## Q8SD41 (PHIKZ121) in Pseudomonas phage phiKZ

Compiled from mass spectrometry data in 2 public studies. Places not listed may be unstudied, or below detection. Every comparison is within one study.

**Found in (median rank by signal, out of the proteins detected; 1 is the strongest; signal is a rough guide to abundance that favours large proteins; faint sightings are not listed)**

• cultured cells (Pseudomonas aeruginosa with Pseudomonas phage phiKZ) — no. 2100 of 3300 (1 study)

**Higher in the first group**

• phiKZ infection (5 min) vs uninfected, without Juk, in Pseudomonas aeruginosa cells grown in culture: 7.7x (n=3)

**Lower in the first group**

• Juk-expressing vs Juk-lacking cells, both infected with phiKZ for 5 min, in Pseudomonas aeruginosa cells grown in culture: 4.7x (n=3)

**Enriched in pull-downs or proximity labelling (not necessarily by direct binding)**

• virion-packaged gp95-FLAG pull-down vs mNeonGreen-FLAG pull-down, in anti-FLAG pull-downs from Pseudomonas aeruginosa PAO1 cells infected with phage phiKZ for 15 min: quantified only in gp95 virion (n=3)